# Rattus norvegicus Dpep1, Dipeptidase 1

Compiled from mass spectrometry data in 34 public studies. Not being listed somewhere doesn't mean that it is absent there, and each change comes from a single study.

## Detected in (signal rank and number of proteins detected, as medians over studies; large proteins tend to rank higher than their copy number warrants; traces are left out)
lung; #110 of 5100 (3 studies, 89 to 110)
intestinal fluid; #100 of 480 (1 study)
glomerulus; #430 of 6200 (1 study)
kidney; #380 of 4000 (6 studies, 260 to 540)
submandibular gland; #480 of 4700 (1 study)
kidney tubules; #610 of 5900 (1 study)
atrial cardiomyocytes; #640 of 4400 (1 study)
bone marrow mesenchymal stromal cells; #940 of 7300 (1 study)
bronchoalveolar lavage fluid; #250 of 470 (1 study)
testis; #730 of 3000 (4 studies, 630 to 1000)
prostate; #1200 of 3900 (1 study)
cardiomyocyte-neuron co-culture; #970 of 2500 (1 study)
urine; #1100 of 1900 (1 study)
colon; #1100 of 1800 (1 study)
liver; #1700 of 3600 (8 studies, middle half 1500 to 2400)
spleen; #1500 of 2600 (1 study)
Sertoli cells; #2000 of 4400 (1 study)
heart; #2400 of 4400 (6 studies, 820 to 3400)
spermatids; #2400 of 4200 (1 study)
heart left ventricle; #2500 of 3900 (1 study)
spermatocytes; #2800 of 4300 (1 study)
cardiomyocytes; #2800 of 4000 (1 study)
left ventricle; #3600 of 5400 (1 study)

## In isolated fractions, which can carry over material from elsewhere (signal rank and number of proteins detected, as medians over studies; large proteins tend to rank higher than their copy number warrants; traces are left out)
spermatids, manchette; #340 of 1700 (1 study)
liver, microsomes; #1500 of 5400 (1 study)

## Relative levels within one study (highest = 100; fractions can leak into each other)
lung 100, kidney 39, testis 16, spleen 3, down to heart 1
lung 100, kidney 48, testis 14, skeletal muscle 2
microvascular fragment spheroids 100, angiotumoroids 7

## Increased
angiotumoroid (tumor cells plus microvascular fragments) vs tumor cell spheroid, in angiotumoroids of primary rat breast tumor cells co-cultured with adipose-derived microvascular fragments in low-attachment culture vs spheroids of primary rat breast tumor cells grown in low-attachment culture: quantified only in Angiotumoroid (n=4)
bile acid diet (1% w/w, 10 days) vs control diet, in colonic epithelial cells isolated from male Wistar Munich rats: 1.5x (n=5)

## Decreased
angiotumoroid (tumor cells plus microvascular fragments) vs microvascular fragment spheroid, in angiotumoroids of primary rat breast tumor cells co-cultured with adipose-derived microvascular fragments in low-attachment culture vs spheroids of rat adipose-derived microvascular fragments grown in low-attachment culture: 13x (n=4)

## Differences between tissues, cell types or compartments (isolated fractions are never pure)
kidney vs lung, in Rattus norvegicus: 2.3x lower (n=8, technical repeats)
kidney vs liver, in Rattus norvegicus: 9.4x higher (n=3)
lung vs kidney, in Rattus norvegicus: 1.9x higher (n=4)
leg muscle vs kidney, in Rattus norvegicus: 24x lower (n=4)
testis vs liver, both fresh frozen, in Rattus norvegicus: 7.6x higher (n=4)
testis vs kidney, in Rattus norvegicus: 3.4x lower (n=4)
testis vs liver, in Rattus norvegicus: 3.3x higher (n=3)